## Txnrd3, Thioredoxin reductase 3 in Mus musculus

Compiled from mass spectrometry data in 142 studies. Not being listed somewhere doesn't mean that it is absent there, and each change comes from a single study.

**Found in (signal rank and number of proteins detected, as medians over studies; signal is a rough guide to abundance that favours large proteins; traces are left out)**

• testis | #280 of 4800 (10 studies, middle half 160 to 550)
• round spermatids | #360 of 6100 (2 studies, 210 to 500)
• spermatocytes | #900 of 7000 (1 study)
• spermatogonia | #1100 of 5900 (2 studies, 890 to 1300)
• cortical thymic epithelial cells | #790 of 2900 (1 study)
• sperm | #1400 of 4200 (3 studies, 970 to 1600)
• pre-B cells | #1300 of 3100 (1 study)
• N9 microglia | #2200 of 6300 (1 study)
• heart left ventricle | #1900 of 4700 (2 studies, 1800 to 2100)
• fetal liver HSPCs | #1800 of 3800 (1 study)
• cortical cultures (Mus musculus with Human alphaherpesvirus 1) | #2000 of 4100 (1 study)
• LLC cells | #2300 of 5500 (1 study)
• paw skin | #2600 of 6900 (2 studies, 2500 to 2700)
• kidney tubules | #2500 of 6100 (2 studies, 2100 to 2800)
• E0771 cells | #2500 of 6000 (1 study)
• lung fibroblasts | #2900 of 7100 (1 study)
• B16 cells | #2600 of 5600 (1 study)
• thoracic aorta | #3100 of 7900 (1 study)
• NSC-34 cells | #2800 of 6300 (1 study)
• thymus | #3100 of 7900 (2 studies, 2200 to 4100)
• cortical cultures | #2300 of 4200 (1 study)
• full-grown oocytes | #2200 of 3800 (2 studies, 1800 to 2700)
• subcutaneous adipose tissue | #3400 of 8700 (1 study)
• mini-oocytes | #2900 of 6000 (1 study)
• kidney | #3000 of 6300 (12 studies, middle half 2700 to 3300)
• hepatocytes | #3300 of 7100 (2 studies, 2600 to 3900)
• alveolar type 2 cells | #2400 of 3700 (1 study)
• mesangial cells | #2300 of 3500 (1 study)
• visceral adipose tissue | #3200 of 6300 (2 studies, 2400 to 3900)
• IMG microglial cells | #3500 of 7700 (2 studies, 2800 to 4300)
• cortical astrocytes | #3300 of 6500 (1 study)
• muscle stem cells | #3100 of 5900 (2 studies, 2200 to 4000)
• NIH-3T3 cells | #3400 of 6800 (1 study)
• embryonic fibroblasts | #3300 of 6500 (6 studies, 2700 to 4200)
• skeletal muscle | #3300 of 6100 (2 studies, 2400 to 4100)
• activated B cells | #3700 of 7800 (2 studies, 3400 to 4000)
• Pfa1 cells | #2700 of 4100 (1 study)
• left ventricle | #2900 of 4800 (3 studies, 2500 to 3300)
• podocytes | #3700 of 7400 (1 study)
• glomeruli | #4200 of 9700 (1 study)
• brown adipose tissue | #3400 of 6300 (2 studies, 3000 to 3800)
• right ventricle | #3000 of 4900 (3 studies, 2400 to 3300)
• heart | #3000 of 4900 (11 studies, middle half 2400 to 3500)
• late 2-cell embryo | #3200 of 5200 (2 studies, 3000 to 3400)
• left atrium | #3200 of 5300 (2 studies, 3200 to 3300)
• right atrium | #3400 of 5500 (2 studies)
• jejunum | #4000 of 7600 (2 studies, 2600 to 5400)
• MH22a cells | #3700 of 6300 (1 study)
• cortex | #3800 of 6700 (1 study)
• soleus muscle | #3300 of 4800 (1 study)
• Neuro-2a cells | #4100 of 7200 (2 studies, 3200 to 5000)
• late 1-cell embryo | #3500 of 5200 (2 studies, 3400 to 3600)
• liver | #4100 of 7200 (16 studies, middle half 2900 to 4800)
• MII oocytes | #3500 of 5200 (2 studies)
• Hepa 1-6 cells | #3900 of 6100 (2 studies, 2800 to 4900)
• hippocampus | #4300 of 7600 (2 studies, 3500 to 5100)
• B cells | #4400 of 7500 (1 study)
• ML-1 cells | #4400 of 7100 (1 study)
• kidney glomerulus | #4900 of 8800 (1 study)
• pancreas | #4600 of 7900 (1 study)
• embryonic stem cells | #4400 of 7200 (3 studies, 2800 to 4900)
• sciatic nerve | #4400 of 6800 (2 studies, 4300 to 4400)
• cortical neurons | #4400 of 6900 (1 study)
• brain | #5000 of 8600 (4 studies, 4300 to 5300)
• lung | #4900 of 8400 (3 studies, 1900 to 5200)
• somites | #4700 of 7800 (1 study)
• glomerulus | #4600 of 7200 (2 studies, 3900 to 5200)
• posterior presomitic mesoderm | #4800 of 7800 (1 study)
• BV-2 cells | #4900 of 8100 (1 study)
• immortalized bone marrow-derived macrophages | #4400 of 6300 (1 study)
• adipose tissue | #4500 of 6500 (1 study)
• ovary | #4900 of 7900 (1 study)
• colon | #5500 of 9400 (2 studies, 5400 to 5700)
• spleen | #5400 of 8800 (2 studies, 5200 to 5700)
• dorsal root ganglion | #5500 of 8800 (2 studies, 5400 to 5700)
• embryo head | #5100 of 7400 (1 study)
• anterior presomitic mesoderm | #5200 of 7500 (1 study)
• gonadal white adipocytes | #5300 of 7600 (1 study)
• blood progenitor cells | #5500 of 8300 (1 study)
• primary neurons | #6200 of 9200 (1 study)

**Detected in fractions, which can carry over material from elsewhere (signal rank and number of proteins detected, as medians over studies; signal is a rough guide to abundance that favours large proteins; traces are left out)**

• testis, 80S ribosomes | #400 of 1400 (1 study)
• heart left ventricle, soluble fraction | #1100 of 5500 (1 study)
• gonadal white adipocytes, culture medium | #1900 of 6900 (1 study)

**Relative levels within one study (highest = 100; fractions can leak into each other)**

• right ventricle 100, left ventricle 98, left atrium 56, right atrium 44
• kidney 100, liver 50, brain 45
• paw skin 100, sciatic nerve 47, dorsal root ganglion 33, dorsal spinal cord 32

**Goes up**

• primary B cells from mouse lymph nodes | activated vs naive | 2.4× (n=3)
• CD19+ B cells sorted from lymph nodes of adult C57BL/6 mice | LPS and IL-4 (24 h) vs naive | 3.2× (n=3)
• sorted CD45-intermediate B220-intermediate IgM-negative pro- and pre-B cell precursors from bone marrow of mice | leukemia with heterozygous mutant IL7R vs control pro/pre-B cells | 13× (n=3)
• mouse embryonic fibroblasts and early iPSC colonies during reprogramming with Yamanaka factors | day 3 vs day 0 of reprogramming, wild-type | 3.6× (n=3)
• mouse embryonic fibroblasts and early iPSC colonies during reprogramming with Yamanaka factors | day 3 vs day 0 of reprogramming, CYLD-deficient | quantified only in KO day 3 (n=3)
• mouse embryonic stem cell-derived gastruloids | 48 h vs 0 h | 1.5× (n=3)
• mouse embryonic stem cell-derived gastruloids | 72 h vs 0 h | 1.6× (n=3)
• mouse embryonic stem cell-derived gastruloids | 96 h vs 0 h | 1.7× (n=3)
• mouse embryonic stem cell-derived gastruloids | 120 h vs 0 h | 2.2× (n=3)
• NP-40 soluble fraction of left ventricles of 14-17 week old mice | Rbm20 P635L knock-in vs wild type | 1.5× (n=6)
• immortalized bone-marrow-derived macrophages from mice | Pam3CSK4 priming then transfected Kdo2-lipid A vs untreated | quantified only in Primed + Kdo2 (n=3)
• inguinal white adipose tissue of adult male C57BL/6J mice | high-fat diet-induced obesity vs chow-fed control | 2× (n=5)
• cultured mouse keratinocytes co-cultured with dermal fibroblasts | Foxn1 overexpression vs GFP control, both in normoxia | 1.8×
• cultured mouse keratinocytes co-cultured with dermal fibroblasts | Foxn1 overexpression vs GFP control, both in hypoxia | 3×
• liver of male C57BL/6 mice | NPLC0393 vs no NPLC0393, both with CCl4 | 1.3× (n=3)
• cytoplasmic fraction of livers from 3-month-old C57BL/6 mice | hepatocyte-specific Atg7 knockout vs control | 2.2×
• cytoplasmic fraction of livers from 3-month-old C57BL/6 mice | hepatocyte Atg7 knockout with p62 S351A vs control | 2.2×
• cytoplasmic fraction of livers from 3-month-old C57BL/6 mice | hepatocyte Atg7 knockout with p62 T352A vs control | 2.2×
• mouse MBEC4 brain microvascular endothelial cells | low arginine vs normal arginine medium, both with DMSO | 1.5× (n=3)
• mouse NIH/3T3 fibroblasts | cycloheximide vs control | 2.1× (n=4)

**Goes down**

• splenic follicular B cells from mice, sorted and activated in culture with anti-IgM and IL-4 for 24 h | Myc knockout vs control | 1.9× (n=3)
• primary B cells from mouse lymph nodes | MYCi361 vs untreated, both activated | 1.6× (n=3)
• blastocysts from C57BL/6J female x PWK/PhJ male mice, cultured in vitro from 8-cell embryos vs full-grown oocytes of C57BL/6J female mice | blastocyst vs full-grown oocyte | quantified only in Full-grown oocyte (n=2)
• brain of C57BL/6J mice | 4 weeks vs 1 week of age | 1.8× (n=9)
• EpCAM+ colonic epithelial cells sorted from distal colon of C57BL/6 mice | wild-type C. rodentium-attached cells (6 dpi) vs uninfected | 1.4× (n=3)
• mouse embryonic fibroblasts and early iPSC colonies during reprogramming with Yamanaka factors | CYLD-deficient vs wild-type, day 3 of reprogramming | 3.6× (n=3)
• mouse embryonic fibroblasts and early iPSC colonies during reprogramming with Yamanaka factors | CYLD-deficient vs wild-type, day 4 of reprogramming | 3.2× (n=3)
• mouse E14Tg2a embryonic stem cells | serum/LIF steady state vs 2iL ground state | 4.2× (n=3)
• mouse E14Tg2a embryonic stem cells | 2iL to serum/LIF for 3 days vs 2iL | 2.1× (n=3)
• mouse E14Tg2a embryonic stem cells | 2iL to serum/LIF for 7 days vs 2iL | 2× (n=3)
• intestinal epithelial cells isolated from the colon of mice | wild-type Citrobacter rodentium infection vs uninfected | 1.4× (n=2)
• liver of adult Nr3c1 fl/fl mice | hepatocyte GR knockout vs GFP control, fed at zeitgeber time 14 | 2× (n=5)
• oocytes isolated from mouse ovaries | postnatal day 5 vs day 2 | 1.9× (n=6)
• oocytes isolated from mouse ovaries | postnatal day 10 vs day 5 | 1.8× (n=6)
• testis of 11-month-old male mice | human aromatase overexpression (AROM+) vs wild type | 2.1× (n=3)
• testes of adult mice | Mov10l1 conditional knockout vs littermate control | 1.7× (n=5)
• testis of six-week-old male C57 mice | NHWD870 (4 mg/kg, 3 weeks) vs untreated | 1.4× (n=3)

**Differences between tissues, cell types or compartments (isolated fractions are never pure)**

• Mus musculus | kidney vs brain | 2.2× higher (n=2)
• Mus musculus nuclear extract | kidney vs liver, ZT7 | 3.8× higher (n=3)
• Mus musculus nuclear extract | kidney vs liver, ZT10 | 2.8× higher (n=3)
• heart tissue of mice | left atrium vs left ventricle | 1.7× lower (n=3)
• Mus musculus | mesangial cells vs endothelial cells | 3.4× higher (n=5)
• heart tissue of mice | right atrium vs right ventricle | 2.2× lower (n=3)

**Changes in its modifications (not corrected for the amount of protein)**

• S16 phosphorylation (Q99MD6): mouse 3T3-L1 adipocytes differentiated in culture | dexamethasone vs untreated, both insulin-stimulated | 2.3× lower (n=4)
• S16 phosphorylation (Q99MD6): mouse 3T3-L1 adipocytes differentiated in culture | dexamethasone vs untreated, both unstimulated | 2× lower (n=4)
• S50 phosphorylation (Q99MD6): mouse 3T3-L1 adipocytes differentiated in culture | chronic insulin vs untreated, both insulin-stimulated | 1.6× higher (n=4)
• S50 phosphorylation (Q99MD6): mouse 3T3-L1 adipocytes differentiated in culture | dexamethasone vs untreated, both insulin-stimulated | 2.2× lower (n=4)
• S50 phosphorylation (Q99MD6): mouse 3T3-L1 adipocytes differentiated in culture | dexamethasone vs untreated, both unstimulated | 2.7× lower (n=4)
• S6 phosphorylation (Q99MD6): mouse 3T3-L1 adipocytes differentiated in culture | dexamethasone vs untreated, both insulin-stimulated | 1.8× lower (n=4)
• S6 phosphorylation (Q99MD6): mouse 3T3-L1 adipocytes differentiated in culture | dexamethasone vs untreated, both unstimulated | 1.9× lower (n=4)
• S6 phosphorylation (Q99MD6): mouse Ba/F3 pro-B cells expressing JAK2 | ruxolitinib and EPO vs EPO alone, wild-type JAK2 | 2.2× higher (n=4)